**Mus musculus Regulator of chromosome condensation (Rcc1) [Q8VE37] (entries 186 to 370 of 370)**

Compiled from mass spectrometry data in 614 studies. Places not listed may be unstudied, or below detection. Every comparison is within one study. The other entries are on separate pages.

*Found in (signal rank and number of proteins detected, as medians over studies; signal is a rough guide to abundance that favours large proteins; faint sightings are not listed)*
- stomach  #1900 of 7700 (3 studies, 1500 to 2200)
- colon  #1300 of 3400 (11 studies, middle half 1100 to 1500)
- pulmonary artery smooth muscle cells  #1100 of 2200 (1 study)
- skin  #1200 of 2700 (3 studies, 1000 to 1500)
- cortical thymic epithelial cells  #1200 of 2900 (1 study)
- cone photoreceptors  #770 of 1100 (1 study)
- cortical projection neurons  #880 of 1400 (1 study)
- intestinal crypts  #1400 of 3800 (2 studies, 1000 to 1800)
- forebrain  #2000 of 7600 (1 study)
- thoracic aorta  #2100 of 7900 (1 study)
- glomerulus  #1500 of 4200 (5 studies, 760 to 1800)
- alveolar type 2 cells  #1400 of 3700 (1 study)
- sciatic nerve  #1900 of 6400 (5 studies, 1000 to 2900)
- adipose tissue  #1900 of 6500 (1 study)
- forepaw  #1400 of 3500 (1 study)
- cecum  #1600 of 4200 (1 study)
- preosteoclasts  #1800 of 5600 (1 study)
- dorsal root ganglion  #2200 of 7900 (3 studies, 1600 to 2300)
- embryo  #1800 of 5400 (2 studies, 700 to 2900)
- lung adenocarcinoma cells  #1800 of 5500 (1 study)
- kidney  #1800 of 5200 (21 studies, middle half 1600 to 1900)
- granulosa cells  #1400 of 3200 (1 study)
- abscess interface (Mus musculus with Staphylococcus aureus)  #1200 of 2200 (1 study)
- kidney (Mus musculus with Mouse kidney parvovirus)  #1200 of 2100 (1 study)
- testis  #2000 of 6200 (6 studies, 1100 to 2600)
- round spermatids  #2000 of 6100 (2 studies, 1900 to 2200)
- back skin  #1600 of 3600 (1 study)
- left ventricle  #1800 of 4700 (4 studies, 1300 to 2500)
- lung  #2000 of 5800 (15 studies, middle half 1600 to 2200)
- Hoxb8-derived macrophages  #1700 of 4300 (1 study)
- bone marrow-derived macrophages (Mus musculus with Mycobacterium avium)  #1200 of 2100 (1 study)
- kidney cortex  #1100 of 1800 (1 study)
- quadriceps muscle  #1800 of 4700 (2 studies, 1300 to 2300)
- soleus muscle  #1900 of 4900 (4 studies, 1600 to 3000)
- RAW264.7 cells (Mus musculus with Streptococcus suis)  #1400 of 2800 (1 study)
- lymph node fibroblastic reticular cells  #1400 of 2800 (1 study)
- visceral adipose tissue  #2200 of 6300 (2 studies, 2100 to 2200)
- synovial fluid cells  #1500 of 3100 (1 study)
- renal proximal tubule cells  #1200 of 2000 (1 study)
- monocytic MDSCs  #1200 of 1900 (1 study)
- NSC-34 cells  #2200 of 6300 (1 study)
- calvarial osteoblasts  #1900 of 4800 (1 study)
- mini-oocytes  #2200 of 6000 (1 study)
- Hoxb8-derived neutrophils  #1800 of 3900 (1 study)
- cortex  #2300 of 6700 (1 study)
- gonadal adipose tissue  #2300 of 6400 (1 study)
- subcutaneous white adipose tissue  #2300 of 6100 (3 studies, 2100 to 3300)
- saliva  #1500 of 2700 (1 study)
- lung tumor  #2100 of 5000 (2 studies, 430 to 3700)
- olfactory bulb  #2100 of 5200 (2 studies, 2000 to 2200)
- muscle  #1800 of 3500 (1 study)
- subcutaneous adipose tissue  #2400 of 6200 (2 studies, 2300 to 2400)
- late 2-cell embryo  #2200 of 5200 (2 studies, 1700 to 2700)
- skeletal muscle  #1800 of 3700 (9 studies, middle half 1600 to 2000)
- cardiomyocytes  #2300 of 5800 (2 studies, 1800 to 2800)
- gastrocnemius muscle  #1900 of 3800 (4 studies, 1500 to 2300)
- brown adipose tissue  #2200 of 5300 (7 studies, 1000 to 3200)
- spleen T cells  #1800 of 3300 (1 study)
- MII oocytes  #2300 of 5200 (2 studies, 2200 to 2400)
- diaphragm  #2500 of 6100 (1 study)
- skin fibroblasts  #2300 of 5400 (1 study)
- pancreas  #2700 of 7400 (2 studies, 2400 to 3100)
- liver  #2300 of 5300 (60 studies, middle half 2000 to 2700)
- heart left ventricle  #2300 of 5100 (2 studies, 1200 to 3400)
- MIN6 cells  #2400 of 5600 (2 studies, 1400 to 3400)
- heart  #2200 of 4700 (19 studies, middle half 2000 to 2500)
- pancreatic islets  #2500 of 5900 (5 studies, 1800 to 3600)
- corpus callosum  #2300 of 5100 (2 studies, 2000 to 2700)
- tibialis anterior muscle  #1800 of 3000 (1 study)
- primary neurons  #3100 of 9200 (1 study)
- cancer-associated fibroblasts  #2400 of 5500 (1 study)
- bEnd.3 cells  #2400 of 5300 (2 studies)
- activated CD4+ T cells  #2300 of 4600 (2 studies, 2100 to 2400)
- epididymal white adipose tissue  #2600 of 6200 (3 studies, 2000 to 2900)
- late 1-cell embryo  #2400 of 5200 (2 studies, 1900 to 2900)
- cortical astrocytes  #2700 of 6500 (1 study)
- frontal cortex  #2500 of 5400 (2 studies, 2400 to 2700)
- aorta  #2200 of 4200 (2 studies, 2000 to 2500)
- brain  #2700 of 6000 (26 studies, middle half 2200 to 3300)
- midbrain  #2500 of 5100 (1 study)
- right ventricle  #2400 of 4800 (2 studies, 2400 to 2500)
- reprogrammed hepatocytes  #2200 of 3800 (1 study)
- hippocampus  #2800 of 5800 (19 studies, middle half 2600 to 3100)
- dentate gyrus  #2500 of 4700 (1 study)
- spinal cord  #2700 of 5400 (2 studies, 2200 to 3200)
- circle of Willis  #2300 of 4000 (1 study)
- liver sinusoidal endothelial cells  #3000 of 6500 (1 study)
- striatum  #3000 of 6100 (6 studies, 2000 to 5000)
- cerebral cortex  #3100 of 6700 (8 studies, middle half 2400 to 3900)
- hypothalamus  #3200 of 6700 (4 studies, 2700 to 3200)
- lens  #2200 of 3200 (1 study)
- hippocampal neurons  #3300 of 7300 (2 studies, 3200 to 3400)
- dentate gyrus granule cell layer  #2400 of 3700 (1 study)
- muscle-tendon junction  #2300 of 3400 (1 study)
- thalamus  #3800 of 8800 (1 study)
- cortico-hippocampal neurons  #2700 of 4000 (1 study)
- prefrontal cortex  #3800 of 5500 (2 studies, 3300 to 4300)

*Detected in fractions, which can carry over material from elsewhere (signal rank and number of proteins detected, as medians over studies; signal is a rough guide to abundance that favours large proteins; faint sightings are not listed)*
- C2C12 cells, nucleus  #34 of 5800 (1 study)
- embryonic fibroblasts, chromatin gradient fraction 4  #43 of 1900 (1 study)
- embryonic fibroblasts, chromatin gradient fraction 3  #50 of 990 (1 study)
- Neuro-2a cells, insoluble fraction  #46 of 800 (1 study)
- embryonic stem cells, mitotic chromosomes  #120 of 3100 (1 study)
- embryonic stem cells, nuclear extract  #150 of 3200 (2 studies, 150 to 160)
- embryonic stem cells, acid-extracted histones  #100 of 1200 (1 study)
- leptotene/zygotene spermatocytes, chromatin  #130 of 1700 (1 study)
- pluripotent stem cells, chromatin  #240 of 5600 (1 study)
- embryonic stem cells, chromatin  #190 of 3400 (6 studies, 53 to 350)
- liver, pericentric heterochromatin  #160 of 2100 (1 study)
- embryonic stem cells, nucleus  #320 of 4200 (3 studies, 270 to 580)
- early differentiated embryonic stem cells, chromatin  #330 of 4200 (1 study)
- brain, pericentric heterochromatin  #380 of 2800 (1 study)
- RAW264.7 cells, phagosomes  #370 of 2800 (1 study)
- forebrain excitatory neurons, nucleus  #360 of 2100 (1 study)
- epiblast stem cells, chromatin  #500 of 4000 (1 study)
- stem cells, chromatin  #530 of 4300 (1 study)
- liver, nucleus  #440 of 2800 (1 study)
- retina outer nuclear layer, outer nuclear layer  #550 of 3200 (1 study)
- pachytene/diplotene/diakinesis spermatocytes, chromatin  #460 of 2000 (1 study)
- embryonic fibroblasts, chromatin gradient fraction 2  #480 of 1900 (1 study)
- brain microvessels, microvascular fragments  #1300 of 9100 (1 study)
- bone marrow, membranes  #1600 of 8500 (1 study)
- heart left ventricle, soluble fraction  #1100 of 3800 (1 study)
- liver, nuclear extract  #1600 of 6500 (1 study)
- kidney, nuclear extract  #1700 of 7200 (1 study)
- bone marrow, cytoplasm  #1900 of 7300 (1 study)

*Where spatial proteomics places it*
- nucleus  liver, RAW264.7 cells

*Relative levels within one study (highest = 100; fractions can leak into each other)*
- blastocyst 100, morula 62, 8-cell embryo 47, 4-cell embryo 26, down to MII oocytes 15
- liver pericentric heterochromatin 100, brain pericentric heterochromatin 33, brain nucleus 5, liver nucleus 4
- microglia 100, BV-2 cells 17, cultured microglia 17
- small intestine 100, large intestine 63, kidney 53, stomach 47, down to bone marrow 14
- sciatic nerve 100, paw skin 61, dorsal root ganglion 49, dorsal spinal cord 29
- fractions of neural stem cells: nucleus 100, whole 19, cytosol 1
- cerebellum 100, tectum 69, striatum 65, septum 61, down to frontal cortex 42
- fractions of 4T1 cells: small extracellular vesicles 100, 2800 g pellet 26, large extracellular vesicles 22, blebbisomes 13, down to motile vesicles 4

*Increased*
- 8-cell embryo vs 4-cell embryo — mouse oocytes and preimplantation embryos — 1.9x (n=3)
- blastocyst vs full-grown oocyte — blastocysts from C57BL/6J female x PWK/PhJ male mice, cultured in vitro from 8-cell embryos vs full-grown oocytes of C57BL/6J female mice — quantified only in Blastocyst (n=2)
- PGN4.9 nanoadjuvant vs no nanoadjuvant, in IL-4-polarised macrophages — bone marrow-derived macrophages from C57BL/6 mice differentiated in culture with M-CSF — 2x (n=3)
- sorafenib vs DMSO — C2C12 mouse myotubes — 1.9x (n=3)
- CYLD-deficient vs wild-type, day 4 of reprogramming — mouse embryonic fibroblasts and early iPSC colonies during reprogramming with Yamanaka factors — 1.8x (n=3)
- unilateral ureteral obstruction vs sham operation — kidney of adult mice — 1.6x (n=5)
- liver-specific Lonp1 knockout vs wild type — liver of mice — 1.6x (n=3)
- 4F mini-oocytes (day 21) vs in vivo fully grown oocytes — oocyte-like cells (mini-oocytes) induced in culture from mouse embryonic stem cells vs fully grown oocytes collected from ovaries of mice — 4.6x (n=3)
- 8F mini-oocytes (day 21) vs in vivo fully grown oocytes — oocyte-like cells (mini-oocytes) induced in culture from mouse embryonic stem cells vs fully grown oocytes collected from ovaries of mice — 3.2x (n=3)
- valinomycin vs vehicle — mouse NIH-3T3 fibroblasts — 2x (n=3)
- 24 h 2D culture of primary hepatocytes vs whole liver — primary hepatocytes isolated from liver of adult male C57BL/6NTac mice and 2D-cultured vs liver of adult male C57BL/6NTac mice — 2.6x (n=8)
- smooth muscle-specific LRP1 knockout vs wild type — superior mesenteric artery of 14-week-old mice — quantified only in LRP1 knockout (n=4)

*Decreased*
- anti-CD40 + IL-4 (40 h) vs naive — B cells purified from lymph nodes of adult C57BL/6 mice — 1.6x (n=3)
- anti-IgM + IL-4 (40 h) vs naive — B cells purified from lymph nodes of adult C57BL/6 mice — 1.6x (n=3)
- PD184352 (2 uM) vs no inhibitor, both GP33-stimulated for 24 h — CD8 T cells sorted from lymph nodes of P14 TCR-transgenic mice after in vitro peptide stimulation — 1.5x (n=3)
- high-fat diet-induced obesity vs chow-fed control — inguinal white adipose tissue of adult male C57BL/6J mice — 2.2x (n=5)
- differentiated enterocyte-like state (Wnt inhibition with IWP-2) vs crypt-like state (Wnt stimulation with CHIR99021) — mini-gut organoids grown from mouse Lgr5+ intestinal stem cells in Matrigel — 1.5x (n=3)
- 32 °C vs 37 °C, both in 350 mOsm/l medium — quiescent primary lung fibroblasts from mice, grown to confluence in culture — 1.5x (n=2)
- APP NL-G-F knock-in vs wild type, 12 months old — CD11b-positive microglia isolated from cerebrum of mice — 1.5x (n=3)
- Tmed6 knockdown vs control — mouse MIN6 pancreatic beta-cells — 2.1x (n=4)
- P0 vs E17 — neocortex lysate of CD-1 mice — 1.6x (n=3)
- postnatal day 5 vs day 2 — oocytes isolated from mouse ovaries — 2.5x (n=6)
- AdipoR1 knockout vs wild type — neural retina of mice — 1.6x (n=6)

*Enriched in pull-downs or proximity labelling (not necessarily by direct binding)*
- EdU pulse vs DMSO control, harvested immediately — streptavidin pull-downs of EdU-labelled DNA-bound proteins from murine polyomavirus-infected C57 mouse embryonic fibroblasts — 13x (n=5)
- EdU pulse-chase (2 h) vs DMSO control with 2 h chase — streptavidin pull-downs of EdU-labelled DNA-bound proteins from murine polyomavirus-infected C57 mouse embryonic fibroblasts — quantified only in Chase EdU (n=5)
- flow-sorted mitotic chromosomes vs mitotic lysate pellet — mitotic lysate pellet of metaphase-arrested mouse E14Tg2a embryonic stem cells — 8.9x (n=3)
- BirA*-LSD1 pull-down vs BirA*-NLS, before retinoic acid — streptavidin pull-downs from mouse embryonic stem cells stably expressing BirA* fusion proteins — 3.7x (n=4)
- BirA*-LSD1 pull-down vs BirA*-NLS, retinoic acid for 66 h — streptavidin pull-downs from mouse embryonic stem cells stably expressing BirA* fusion proteins — 3.2x (n=4)
- EU-labelled vs no-EU control, 2 h of NANOG degradation — EU-RNA click-chemistry pull-downs from mouse embryonic stem cells — quantified only in EU 2 h (n=3)
- EED pull-down from wild-type vs Eed knockout cells — anti-EED pull-downs from mouse trophoblast stem cells — quantified only in wild type (n=3)
- KLF5 antibody pull-down vs IgG control — anti-KLF5 and control IgG immunoprecipitations from mouse trophoblast stem cells — 3.9x (n=3)

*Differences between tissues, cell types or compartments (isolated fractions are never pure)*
- MoVes vs small EVs — extracellular vesicles from mouse 4T1 breast cancer cells — 21x lower (n=3)
- MoVes vs large EVs — extracellular vesicles from mouse 4T1 breast cancer cells — 5.9x lower (n=3)
- brain capillary fraction vs whole brain lysate — Mus musculus — 2.9x higher (n=4)
- isolated brain endothelial cells vs full brain tissue — Mus musculus — 5.3x higher (n=4)
- cerebellum vs frontal cortex — Mus musculus — 2.4x higher (n=8)
- dorsal spinal cord vs dorsal root ganglia — Mus musculus — 1.7x lower (n=6)
- nuclear extract vs cytosolic fraction — fractions of E14 mouse embryonic stem cells — 8.9x higher (n=2)
- kidney vs brain — Mus musculus — 1.6x higher (n=2)
- liver vs brain — Mus musculus — 1.3x lower (n=2)
- lung vs liver, ZT7 — Mus musculus nuclear extract — 2x lower (n=3)
- nucleus vs whole cell input — mouse neural stem cells — 5.3x higher (n=4)
- nucleus vs cytosol — mouse neural stem cells — 65x higher (n=4)
- pDC vs cDC1 — Mus musculus — 1.5x lower (n=4)
- outer nuclear layer vs photoreceptor segments, in control mice — Mus musculus — 12x higher (n=6)
- TIS vs parental cell lysate — Mus musculus T-cell blasts — 30x lower (n=3)
- exosomes vs parental cell lysate — Mus musculus T-cell blasts — 1.9x lower (n=3)
- TIS vs parental cell lysate — Mus musculus T-cell blasts — 120x lower (n=3)
- exosomes vs parental cell lysate — Mus musculus T-cell blasts — 3.4x lower (n=3)

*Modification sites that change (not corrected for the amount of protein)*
- S104 phosphorylation (Q8VE37): JAK2 V617F vs wild-type JAK2, both untreated — mouse Ba/F3 pro-B cells expressing JAK2 — 2x higher (n=4)
- S11 phosphorylation (Q8VE37): quizartinib (24 h) vs untreated — mouse Ba/F3 cells expressing FLT3-ITD with the insertion in the juxtamembrane domain — 1.7x higher (n=4)